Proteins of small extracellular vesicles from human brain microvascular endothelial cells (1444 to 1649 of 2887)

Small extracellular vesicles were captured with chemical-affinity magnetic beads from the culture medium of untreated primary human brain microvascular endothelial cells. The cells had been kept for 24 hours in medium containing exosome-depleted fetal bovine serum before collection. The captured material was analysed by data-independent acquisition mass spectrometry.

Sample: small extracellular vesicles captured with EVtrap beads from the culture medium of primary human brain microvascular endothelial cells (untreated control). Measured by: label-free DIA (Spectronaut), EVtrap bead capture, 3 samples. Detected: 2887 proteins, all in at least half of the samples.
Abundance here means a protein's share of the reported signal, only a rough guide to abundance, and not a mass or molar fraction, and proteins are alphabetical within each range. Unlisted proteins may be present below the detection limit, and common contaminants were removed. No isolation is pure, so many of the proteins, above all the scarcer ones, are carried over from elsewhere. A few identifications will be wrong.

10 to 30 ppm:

| Gene name | Protein name | Annotated in |
| --- | --- | --- |
| ABI1 | Abl interactor 1 | cytoplasm and nucleus |
| ACOT9 | Acyl-coenzyme A thioesterase 9, mitochondrial | mitochondrion |
| ACSS2 | Acetyl-coenzyme A synthetase, cytoplasmic | cytoplasm and cytosol |
| ACTR10 | Actin-related protein 10 | cytoplasm and cytoskeleton |
| ADAM15 | Disintegrin and metalloproteinase domain-containing protein 15 | endomembrane system and cell junction |
| AK3 | GTP:AMP phosphotransferase AK3, mitochondrial | mitochondrion |
| ANXA3 | Annexin A3 |  |
| AP3S1 | AP-3 complex subunit sigma-1 | Golgi and cytoplasmic vesicle membrane |
| APIP | Methylthioribulose-1-phosphate dehydratase | cytoplasm |
| APOBEC3C | DNA dC->dU-editing enzyme APOBEC-3C | nucleus and cytoplasm |
| ARF5 | ADP-ribosylation factor 5 | Golgi and cytoplasm |
| ARF6 | ADP-ribosylation factor 6 | cytoplasm and cytosol |
| ARGLU1 | Arginine and glutamate-rich protein 1 | nucleus and chromosome |
| ARHGEF1 | Rho guanine nucleotide exchange factor 1 | cytoplasm and membrane |
| ARIH1 | E3 ubiquitin-protein ligase ARIH1 | cytoplasm and nucleus |
| ASPH | Aspartyl/asparaginyl beta-hydroxylase | endoplasmic reticulum and sarcoplasmic reticulum membrane |
| ASS1 | Argininosuccinate synthase | cytoplasm and cytosol |
| ATAD3A | ATPase family AAA domain-containing protein 3A | mitochondrion |
| ATP6V0D1 | V-type proton ATPase subunit d 1 | membrane and lysosome |
| ATP6V1C1 | V-type proton ATPase subunit C 1 | cytoplasmic vesicle and secretory vesicle |
| BCAS2 | Pre-mRNA-splicing factor SPF27 | nucleus and nucleolus |
| BLVRB | Flavin reductase (NADPH) | cytoplasm |
| BRK1 | Protein BRICK1 | cytoplasm and cytoskeleton |
| C14orf1 |  |  |
| CAMK2D | Calcium/calmodulin-dependent protein kinase type II subunit delta | cell membrane and sarcolemma |
| CCDC25 | Coiled-coil domain-containing protein 25 | cell membrane and endomembrane system |
| CHCHD3 | MICOS complex subunit MIC19 | mitochondrion and cytoplasm |
| CHMP1B | Charged multivesicular body protein 1b | cytoplasm and cytosol |
| CHMP4B | Charged multivesicular body protein 4b | cytoplasm and cytosol |
| CLINT1 | Clathrin interactor 1 | cytoplasm and perinuclear region |
| CNN2 | Calponin-2 |  |
| CNOT1 | CCR4-NOT transcription complex subunit 1 | cytoplasm and p-body |
| COL4A1 | Collagen alpha-1(IV) chain | secreted and extracellular space |
| COL6A2 | Collagen alpha-2(VI) chain | secreted and extracellular space |
| COPS3 | COP9 signalosome complex subunit 3 | cytoplasm and nucleus |
| COPS6 | COP9 signalosome complex subunit 6 | nucleus and cytoplasm |
| COX6C | Cytochrome c oxidase subunit 6C | mitochondrion |
| CPSF7 | Cleavage and polyadenylation specificity factor subunit 7 | nucleus and cytoplasm |
| CPT1A | Carnitine O-palmitoyltransferase 1, liver isoform | mitochondrion |
| CSDE1 | Cold shock domain-containing protein E1 | cytoplasm and stress granule |
| CSNK2A2 | Casein kinase II subunit alpha' | nucleus and cytoplasm |
| CSTF2 | Cleavage stimulation factor subunit 2 | nucleus |
| CTBP2 | C-terminal-binding protein 2 | nucleus and synapse |
| CTNND1 | Catenin delta-1 | cell junction and adherens junction |
| DCTD | Deoxycytidylate deaminase |  |
| DCTN4 | Dynactin subunit 4 | cytoplasm and cytoskeleton |
| DNAJA1 | DnaJ homolog subfamily A member 1 | membrane and cytoplasm |
| DNM3 | Dynamin-3 | cytoplasm and cytoskeleton |
| DPYSL4 | Dihydropyrimidinase-related protein 4 | cytoplasm |
| DRG2 | Developmentally-regulated GTP-binding protein 2 | nucleus and cytoplasm |
| DUSP23 | Dual specificity protein phosphatase 23 | cytoplasm and cytosol |
| DYNC1LI1 | Cytoplasmic dynein 1 light intermediate chain 1 | cytoplasm and chromosome |
| EBNA1BP2 | Probable rRNA-processing protein EBP2 | nucleus and nucleolus |
| EIF2B1 | Translation initiation factor eIF2B subunit alpha | cytoplasm and cytosol |
| EIF2B4 | Translation initiation factor eIF2B subunit delta | cytoplasm and cytosol |
| ELOC | Elongin-C | nucleus |
| EMC1 | ER membrane protein complex subunit 1 | endoplasmic reticulum |
| EML1 | Echinoderm microtubule-associated protein-like 1 | cytoplasm and perinuclear region |
| FAM107B | Protein FAM107B |  |
| FAM3C | Protein FAM3C | secreted and cytoplasmic vesicle |
| FKBP11 | Peptidyl-prolyl cis-trans isomerase FKBP11 | membrane |
| FMNL2 | Formin-like protein 2 | cytoplasm |
| FTO | Alpha-ketoglutarate-dependent dioxygenase FTO | nucleus and cytoplasm |
| GALNT1 | Polypeptide N-acetylgalactosaminyltransferase 1 | Golgi and secreted |
| GIT2 | ARF GTPase-activating protein GIT2 |  |
| GLRX3 | Glutaredoxin-3 | cytoplasm and cytosol |
| GLT8D1 | Glycosyltransferase 8 domain-containing protein 1 | membrane |
| GMPPA | Mannose-1-phosphate guanylyltransferase regulatory subunit alpha | cytoplasm |
| GNAS |  |  |
| GOT2 | Aspartate aminotransferase, mitochondrial | mitochondrion and cell membrane |
| GSTM2 | Glutathione S-transferase Mu 2 | cytoplasm |
| GULP1 | PTB domain-containing engulfment adapter protein 1 | cytoplasm |
| H2AFY |  |  |
| HMOX2 | Heme oxygenase 2 | microsome membrane and endoplasmic reticulum |
| HNRNPF | Heterogeneous nuclear ribonucleoprotein F | nucleus and nucleoplasm |
| HPSE | Heparanase | lysosome and secreted |
| IARS2 | Isoleucine--tRNA ligase, mitochondrial | mitochondrion |
| IK | Protein Red | nucleus and nucleoplasm |
| IMPDH1 | Inosine-5'-monophosphate dehydrogenase 1 | cytoplasm and nucleus |
| INPP4A | Inositol polyphosphate-4-phosphatase type I A | early endosome membrane and recycling endosome membrane |
| IRS2 | Insulin receptor substrate 2 | cytoplasm and cytosol |
| KLC4 | Kinesin light chain 4 | cytoplasm and cytoskeleton |
| KPNA3 | Importin subunit alpha-4 | cytoplasm and nucleus |
| LSM4 | U6 snRNA-associated Sm-like protein LSm4 | nucleus |
| MAPRE2 | Microtubule-associated protein RP/EB family member 2 | cytoplasm and cytoskeleton |
| MCM2 | DNA replication licensing factor MCM2 | nucleus and chromosome |
| MCM3 | DNA replication licensing factor MCM3 | nucleus and chromosome |
| MDH1 | Malate dehydrogenase, cytoplasmic | cytoplasm and cytosol |
| ME1 | NADP-dependent malic enzyme | cytoplasm |
| METAP2 | Methionine aminopeptidase 2 | cytoplasm |
| MOV10 | Helicase MOV-10 | cytoplasm and p-body |
| MRC2 | C-type mannose receptor 2 | membrane |
| MRPL19 | Large ribosomal subunit protein bL19m | mitochondrion |
| MRPS28 | Small ribosomal subunit protein bS1m | mitochondrion |
| MTHFD1L | Monofunctional C1-tetrahydrofolate synthase, mitochondrial | mitochondrion |
| MVD | Diphosphomevalonate decarboxylase | cytoplasm |
| MYCBP | c-Myc-binding protein | cytoplasm and nucleus |
| MYO9B | Unconventional myosin-IXb | cytoplasm and cell cortex |
| NAPG | Gamma-soluble NSF attachment protein | membrane and Golgi |
| NCLN | BOS complex subunit NCLN | endoplasmic reticulum |
| NDUFA2 | NADH dehydrogenase [ubiquinone] 1 alpha subcomplex subunit 2 | mitochondrion |
| NDUFA5 | NADH dehydrogenase [ubiquinone] 1 alpha subcomplex subunit 5 | mitochondrion |
| NDUFB11 | NADH dehydrogenase [ubiquinone] 1 beta subcomplex subunit 11, mitochondrial | mitochondrion |
| NDUFB9 | NADH dehydrogenase [ubiquinone] 1 beta subcomplex subunit 9 | mitochondrion |
| NFIB | Nuclear factor 1 B-type | nucleus |
| NHLRC2 | NHL repeat-containing protein 2 | cytoplasm and cytosol |
| NIPSNAP1 | Protein NipSnap homolog 1 | mitochondrion |
| NIPSNAP2 | Protein NipSnap homolog 2 | mitochondrion |
| NLE1 | Notchless protein homolog 1 | nucleus and nucleolus |
| NPM3 | Nucleoplasmin-3 | nucleus and nucleolus |
| NPTN | Neuroplastin | cell membrane and postsynaptic density |
| NUCKS1 | Nuclear ubiquitous casein and cyclin-dependent kinase substrate 1 | nucleus and chromosome |
| PAIP1 | Polyadenylate-binding protein-interacting protein 1 | cytoplasm |
| PCNA | Proliferating cell nuclear antigen | nucleus |
| PDCD11 | Protein RRP5 homolog | nucleus and nucleolus |
| PDHB | Pyruvate dehydrogenase E1 component subunit beta, mitochondrial | mitochondrion |
| PFAS | Phosphoribosylformylglycinamidine synthase | cytoplasm |
| PHF5A | PHD finger-like domain-containing protein 5A | nucleus |
| PIN4 | Peptidyl-prolyl cis-trans isomerase NIMA-interacting 4 | nucleus and nucleolus |
| PLCG1 | 1-phosphatidylinositol 4,5-bisphosphate phosphodiesterase gamma-1 | cell projection and lamellipodium |
| PLXNB2 | Plexin-B2 | cell membrane |
| PMPCB | Mitochondrial-processing peptidase subunit beta | mitochondrion |
| PNP | Purine nucleoside phosphorylase | cytoplasm |
| PNPO | Pyridoxine-5'-phosphate oxidase |  |
| PODXL | Podocalyxin | apical cell membrane and cell projection |
| POLD1 | DNA polymerase delta catalytic subunit | nucleus |
| PPAT | Amidophosphoribosyltransferase |  |
| PPME1 | Protein phosphatase methylesterase 1 |  |
| PPP1R12A | Protein phosphatase 1 regulatory subunit 12A | cytoplasm and cytoskeleton |
| PPP2R5E | Serine/threonine-protein phosphatase 2A 56 kDa regulatory subunit epsilon isoform | cytoplasm |
| PRDX4 | Peroxiredoxin-4 | cytoplasm and endoplasmic reticulum |
| PRKAR2B | cAMP-dependent protein kinase type II-beta regulatory subunit | cytoplasm and cell membrane |
| PRPSAP1 | Phosphoribosyl pyrophosphate synthase-associated protein 1 |  |
| PSMA3 | Proteasome subunit alpha type-3 | cytoplasm and nucleus |
| PSMG2 | Proteasome assembly chaperone 2 | nucleus |
| PTGES2 | Prostaglandin E synthase 2 | Golgi and cytoplasm |
| PTGR1 | Prostaglandin reductase 1 | cytoplasm |
| PTRH2 | Peptidyl-tRNA hydrolase 2, mitochondrial | mitochondrion |
| PUF60 | Poly(U)-binding-splicing factor PUF60 | nucleus |
| PUS7 | Pseudouridylate synthase 7 homolog | nucleus |
| QDPR | Dihydropteridine reductase |  |
| RAB33B | Ras-related protein Rab-33B | Golgi and preautophagosomal structure membrane |
| RAB8B | Ras-related protein Rab-8B | cell membrane and cytoplasmic vesicle |
| RABGGTA | Geranylgeranyl transferase type-2 subunit alpha |  |
| RAD23B | UV excision repair protein RAD23 homolog B | nucleus and cytoplasm |
| RAP2B | Ras-related protein Rap-2b | recycling endosome membrane |
| RBM22 | Pre-mRNA-splicing factor RBM22 | nucleus and cytoplasm |
| RBM39 | RNA-binding protein 39 | nucleus |
| RCN1 | Reticulocalbin-1 | endoplasmic reticulum |
| RDH11 | Retinol dehydrogenase 11 | endoplasmic reticulum |
| RPL29 | Large ribosomal subunit protein eL29 | cytoplasm |
| RPL36A | Large ribosomal subunit protein eL42 | cytoplasm |
| RPL37A | Large ribosomal subunit protein eL43 | cytoplasm |
| RRAS | Ras-related protein R-Ras | cell membrane |
| RRAS2 | Ras-related protein R-Ras2 | cell membrane and Golgi |
| RTF1 | RNA polymerase-associated protein RTF1 homolog | nucleus and nucleoplasm |
| SACM1L | Phosphatidylinositol-3-phosphatase SAC1 | endoplasmic reticulum and Golgi |
| SAFB | Scaffold attachment factor B1 | nucleus |
| SAFB2 | Scaffold attachment factor B2 | cytoplasm and nucleus |
| SART3 | Spliceosome associated factor 3, U4/U6 recycling protein | nucleus and nucleoplasm |
| SCP2 | Sterol carrier protein 2 | peroxisome and cytoplasm |
| SCPEP1 | Retinoid-inducible serine carboxypeptidase | secreted |
| SEC61B | Protein transport protein Sec61 subunit beta | endoplasmic reticulum |
| SGTA | Small glutamine-rich tetratricopeptide repeat-containing protein alpha | cytoplasm and nucleus |
| SLC25A11 | Mitochondrial 2-oxoglutarate/malate carrier protein | mitochondrion |
| SMAD1 | Mothers against decapentaplegic homolog 1 | cytoplasm and nucleus |
| SMAP1 | Stromal membrane-associated protein 1 | cell membrane |
| SMARCC2 | SWI/SNF complex subunit SMARCC2 | nucleus |
| SMC3 | Structural maintenance of chromosomes protein 3 | nucleus and chromosome |
| SNRNP40 | U5 small nuclear ribonucleoprotein 40 kDa protein | nucleus |
| SNTB2 | Beta-2-syntrophin | membrane and cytoplasmic vesicle |
| SNX9 | Sorting nexin-9 | cytoplasmic vesicle membrane and cell membrane |
| SPTLC1 | Serine palmitoyltransferase 1 | endoplasmic reticulum |
| SRRM2 | Serine/arginine repetitive matrix protein 2 | nucleus |
| STT3B | Dolichyl-diphosphooligosaccharide--protein glycosyltransferase subunit STT3B | endoplasmic reticulum |
| STUB1 | E3 ubiquitin-protein ligase CHIP | cytoplasm and nucleus |
| STX12 | Syntaxin-12 | endosome membrane and Golgi |
| STX7 | Syntaxin-7 | early endosome membrane |
| STXBP3 | Syntaxin-binding protein 3 | cytoplasm and cytosol |
| TACO1 | Translational activator of cytochrome c oxidase 1 | mitochondrion |
| TARDBP | TAR DNA-binding protein 43 | nucleus and cytoplasm |
| TBCB | Tubulin-folding cofactor B | cytoplasm and cytoskeleton |
| TBCD | Tubulin-specific chaperone D | cell junction and tight junction |
| TBL2 | Transducin beta-like protein 2 |  |
| TFAM | Transcription factor A, mitochondrial | mitochondrion |
| TFG | Protein TFG | endoplasmic reticulum |
| TFPI2 | Tissue factor pathway inhibitor 2 | secreted |
| TIMP1 | Metalloproteinase inhibitor 1 | secreted |
| TM9SF3 | Transmembrane 9 superfamily member 3 | membrane |
| TMEM33 | Transmembrane protein 33 | endoplasmic reticulum and melanosome |
| TMX3 | Protein disulfide-isomerase TMX3 | endoplasmic reticulum |
| TPT1 | Translationally-controlled tumor protein | cytoplasm |
| TRMT1 | tRNA (guanine(26)-N(2))-dimethyltransferase | mitochondrion and nucleus |
| TROVE2 |  |  |
| TSTA3 |  |  |
| TTYH3 | Protein tweety homolog 3 | cell membrane |
| UBE2N | Ubiquitin-conjugating enzyme E2 N | nucleus and cytoplasm |
| UBL4A | Ubiquitin-like protein 4A | cytoplasm and cytosol |
| UGP2 | UTP--glucose-1-phosphate uridylyltransferase | cytoplasm |
| UQCR10 | Cytochrome b-c1 complex subunit 9 | mitochondrion |
| USMG5 |  |  |
| UTRN | Utrophin | postsynaptic cell membrane and cytoplasm |
| VPS13C | Intermembrane lipid transfer protein VPS13C | mitochondrion and lipid droplet |
| VPS37A | Vacuolar protein sorting-associated protein 37A | late endosome membrane and nucleus |
| WDR43 | WD repeat-containing protein 43 | nucleus and nucleolus |
| YBX1 | Y-box-binding protein 1 | cytoplasm and nucleus |